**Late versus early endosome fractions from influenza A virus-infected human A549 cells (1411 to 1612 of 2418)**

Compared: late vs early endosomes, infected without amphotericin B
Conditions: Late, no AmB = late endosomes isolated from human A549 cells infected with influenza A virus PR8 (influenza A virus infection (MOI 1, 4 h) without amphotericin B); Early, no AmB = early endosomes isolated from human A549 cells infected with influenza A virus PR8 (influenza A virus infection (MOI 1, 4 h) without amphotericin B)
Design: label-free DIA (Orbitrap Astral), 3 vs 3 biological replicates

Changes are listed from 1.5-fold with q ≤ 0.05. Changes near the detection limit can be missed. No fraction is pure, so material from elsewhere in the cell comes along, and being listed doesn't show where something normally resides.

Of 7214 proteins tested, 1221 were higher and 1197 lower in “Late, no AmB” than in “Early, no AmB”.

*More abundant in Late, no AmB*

| gene | protein id | fold change |
| --- | --- | --- |
| IL4R | P24394 | 2.1-fold |
| TOP2B | Q02880 | 2.1-fold |
| UGDH | O60701 | 2.1-fold |
| CHM | P24386 | 2.1-fold |
| ACOT13 | Q9NPJ3 | 2.1-fold |
| RBKS | Q9H477 | 2-fold |
| CALCOCO1 | Q9P1Z2 | 2-fold |
| LGALS3 | P17931 | 2-fold |
| MBLAC2 | Q68D91 | 2-fold |
| TNFAIP3 | P21580 | 2-fold |
| GATAD2B | Q8WXI9 | 2-fold |
| H2AZ1/H2AZ2 | P0C0S5 | 2-fold |
| SLC25A5 | P05141 | 2-fold |
| MAFG | O15525 | 2-fold |
| MSRA | Q9UJ68 | 2-fold |
| HAL | P42357 | 2-fold |
| SERINC1 | Q9NRX5 | 2-fold |
| IRAK2 | O43187 | 2-fold |
| CD47 | Q08722 | 2-fold |
| PLEKHA3 | Q9HB20 | 2-fold |
| SMARCA5 | O60264 | 2-fold |
| SERPINB5 | P36952 | 2-fold |
| OSBP | P22059 | 2-fold |
| PHIP | Q8WWQ0 | 2-fold |
| SNAP47 | Q5SQN1 | 2-fold |
| RAB3D | O95716 | 2-fold |
| NUDT4 | Q9NZJ9 | 2-fold |
| ZHX2 | Q9Y6X8 | 2-fold |
| UQCC1 | Q9NVA1 | 2-fold |
| ARG1 | P05089 | 2-fold |
| DDB2 | Q92466 | 2-fold |
| SLC35A5 | Q9BS91 | 2-fold |
| STX3 | Q13277 | 2-fold |
| RIGI | O95786 | 2-fold |
| LMNB1 | P20700 | 2-fold |
| MKI67 | P46013 | 2-fold |
| SZT2 | Q5T011 | 2-fold |
| COL1A1 | P02452 | 2-fold |
| PDE6D | O43924 | 2-fold |
| DLST | P36957 | 2-fold |
| RAB1B | Q9H0U4 | 2-fold |
| QPCT | Q16769 | 2-fold |
| ARRDC2 | Q8TBH0 | 2-fold |
| RAB11A | P62491 | 2-fold |
| CLCN3 | P51790 | 2-fold |
| PSMB3 | P49720 | 2-fold |
| MGLL | Q99685 | 2-fold |
| VPS28 | Q9UK41 | 2-fold |
| ALDH2 | P05091 | 2-fold |
| CTDSPL2 | Q05D32 | 2-fold |
| ZFYVE1 | Q9HBF4 | 2-fold |
| CHML | P26374 | 2-fold |
| DDB1 | Q16531 | 2-fold |
| FCGBP | Q9Y6R7 | 2-fold |
| IMPA1 | P29218 | 2-fold |
| CKMT1A | P12532 | 2-fold |
| TSNAX | Q99598 | 2-fold |
| CHD4 | Q14839 | 2-fold |
| PGLS | O95336 | 2-fold |
| ESCO2 | Q56NI9 | 2-fold |
| PSMB7 | Q99436 | 2-fold |
| ITFG2 | Q969R8 | 2-fold |
| ALDH3A1 | P30838 | 2-fold |
| NPIPB11 | E5RHQ5 | 2-fold |
| PRSS3 | P35030 | 2-fold |
| ATG13 | O75143 | 2-fold |
| CHMP6 | Q96FZ7 | 2-fold |
| SYNGR1 | O43759 | 2-fold |
| VPS11 | Q9H270 | 2-fold |
| GPCPD1 | Q9NPB8 | 2-fold |
| NAT8L | Q8N9F0 | 2-fold |
| MCAT | Q8IVS2 | 1.9-fold |
| MBD2 | Q9UBB5 | 1.9-fold |
| DMXL1 | Q9Y485 | 1.9-fold |
| ASS1 | P00966 | 1.9-fold |
| TYMP | P19971 | 1.9-fold |
| MTA1 | Q13330 | 1.9-fold |
| SYS1 | Q8N2H4 | 1.9-fold |
| ANKRD13D | Q6ZTN6 | 1.9-fold |
| GPR108 | Q9NPR9 | 1.9-fold |
| SDR9C7 | Q8NEX9 | 1.9-fold |
| GSR | P00390 | 1.9-fold |
| APOE | P02649 | 1.9-fold |
| PARP4 | Q9UKK3 | 1.9-fold |
| IFI35 | P80217 | 1.9-fold |
| RAB43 | Q86YS6 | 1.9-fold |
| RAB1A | P62820 | 1.9-fold |
| SLC35A1 | P78382 | 1.9-fold |
| TMEM263 | Q8WUH6 | 1.9-fold |
| ANKH | Q9HCJ1 | 1.9-fold |
| NRF1 | Q16656 | 1.9-fold |
| NUP153 | P49790 | 1.9-fold |
| DGAT1 | O75907 | 1.9-fold |
| CKB | P12277 | 1.9-fold |
| MAT2A | P31153 | 1.9-fold |
| H1-5 | P16401 | 1.9-fold |
| OPN3 | Q9H1Y3 | 1.9-fold |
| NT5DC3 | Q86UY8 | 1.9-fold |
| ACY1 | Q03154 | 1.9-fold |
| VPS37B | Q9H9H4 | 1.9-fold |
| MEMO1 | Q9Y316 | 1.9-fold |

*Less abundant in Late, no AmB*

| symbol | accession | fold change |
| --- | --- | --- |
| SPOUT1 | Q5T280 | 1.8-fold |
| SRSF2 | Q01130 | 1.8-fold |
| DDX5 | P17844 | 1.8-fold |
| NCKAP1 | Q9Y2A7 | 1.8-fold |
| ARHGAP12 | Q8IWW6 | 1.8-fold |
| PRSS23 | O95084 | 1.8-fold |
| TYSND1 | Q2T9J0 | 1.8-fold |
| TMEM231 | Q9H6L2 | 1.8-fold |
| MSN | P26038 | 1.8-fold |
| AK2 | P54819 | 1.8-fold |
| TMEM248 | Q9NWD8 | 1.8-fold |
| SERF2 | P84101 | 1.8-fold |
| PKN3 | Q6P5Z2 | 1.8-fold |
| FARSB | Q9NSD9 | 1.8-fold |
| GALNT18 | Q6P9A2 | 1.8-fold |
| PXMP2 | Q9NR77 | 1.8-fold |
| LRP10 | Q7Z4F1 | 1.8-fold |
| ARMH3 | Q5T2E6 | 1.8-fold |
| XRCC6 | P12956 | 1.8-fold |
| CSGALNACT2 | Q8N6G5 | 1.8-fold |
| PUM2 | Q8TB72 | 1.8-fold |
| CROT | Q9UKG9 | 1.8-fold |
| ACOX1 | Q15067 | 1.8-fold |
| RMDN3 | Q96TC7 | 1.8-fold |
| HSP90AB4P | Q58FF6 | 1.8-fold |
| RHOV | Q96L33 | 1.8-fold |
| MPP7 | Q5T2T1 | 1.8-fold |
| UTRN | P46939 | 1.8-fold |
| EHBP1L1 | Q8N3D4 | 1.8-fold |
| RPS15A | P62244 | 1.8-fold |
| ANP32A | P39687 | 1.8-fold |
| YBX3 | P16989 | 1.8-fold |
| RRP8 | O43159 | 1.8-fold |
| CNKSR2 | Q8WXI2 | 1.8-fold |
| HACD2 | Q6Y1H2 | 1.8-fold |
| COA7 | Q96BR5 | 1.8-fold |
| DOCK6 | Q96HP0 | 1.8-fold |
| CEP89 | Q96ST8 | 1.8-fold |
| HTRA2 | O43464 | 1.8-fold |
| AP2B1 | P63010 | 1.8-fold |
| SMAP | O00193 | 1.8-fold |
| STK26 | Q9P289 | 1.8-fold |
| SHOC2 | Q9UQ13 | 1.8-fold |
| ADD1 | P35611 | 1.8-fold |
| HK1 | P19367 | 1.8-fold |
| YBX1 | P67809 | 1.8-fold |
| CMTR1 | Q8N1G2 | 1.8-fold |
| CYFIP2 | Q96F07 | 1.8-fold |
| SRP14 | P37108 | 1.8-fold |
| CCAR2 | Q8N163 | 1.8-fold |
| LUC7L2 | Q9Y383 | 1.8-fold |
| EEFSEC | P57772 | 1.8-fold |
| RPL5 | P46777 | 1.8-fold |
| MICALL1 | Q8N3F8 | 1.8-fold |
| WIPF2 | Q8TF74 | 1.8-fold |
| HSDL1 | Q3SXM5 | 1.8-fold |
| ADGRA3 | Q8IWK6 | 1.8-fold |
| OAS3 | Q9Y6K5 | 1.8-fold |
| FKTN | O75072 | 1.8-fold |
| ELOA | Q14241 | 1.8-fold |
| YIF1B | Q5BJH7 | 1.8-fold |
| ENAH | Q8N8S7 | 1.8-fold |
| TSKU | Q8WUA8 | 1.8-fold |
| CETN3 | O15182 | 1.8-fold |
| POP1 | Q99575 | 1.8-fold |
| C1orf115 | Q9H7X2 | 1.8-fold |
| COPE | O14579 | 1.8-fold |
| DLG3 | Q92796 | 1.8-fold |
| G3BP1 | Q13283 | 1.8-fold |
| RPL36A | P83881 | 1.8-fold |
| YIPF5 | Q969M3 | 1.8-fold |
| SRSF9 | Q13242 | 1.8-fold |
| EIF4B | P23588 | 1.8-fold |
| IFT20 | Q8IY31 | 1.8-fold |
| PLAU | P00749 | 1.8-fold |
| ADGRG1 | Q9Y653 | 1.8-fold |
| CSNK1D | P48730 | 1.8-fold |
| ANK2 | Q01484 | 1.8-fold |
| CADM4 | Q8NFZ8 | 1.8-fold |
| TAOK1 | Q7L7X3 | 1.8-fold |
| ARPC5L | Q9BPX5 | 1.8-fold |
| RPL35 | P42766 | 1.8-fold |
| DHX37 | Q8IY37 | 1.8-fold |
| CDK12 | Q9NYV4 | 1.8-fold |
| TRA2A | Q13595 | 1.7-fold |
| COPA | P53621 | 1.7-fold |
| RPL7L1 | Q6DKI1 | 1.7-fold |
| DPY19L1 | Q2PZI1 | 1.7-fold |
| ABHD14A | Q9BUJ0 | 1.7-fold |
| FAM193A | P78312 | 1.7-fold |
| SPECC1 | Q5M775 | 1.7-fold |
| LRRFIP2 | Q9Y608 | 1.7-fold |
| EVL | Q9UI08 | 1.7-fold |
| CHLSN | Q9BRJ6 | 1.7-fold |
| HACL1 | Q9UJ83 | 1.7-fold |
| NSUN2 | Q08J23 | 1.7-fold |
| B9D1 | Q9UPM9 | 1.7-fold |
| TMA7 | Q9Y2S6 | 1.7-fold |
| ALG2 | Q9H553 | 1.7-fold |
| RPS11 | P62280 | 1.7-fold |
| FAM98B | Q52LJ0 | 1.7-fold |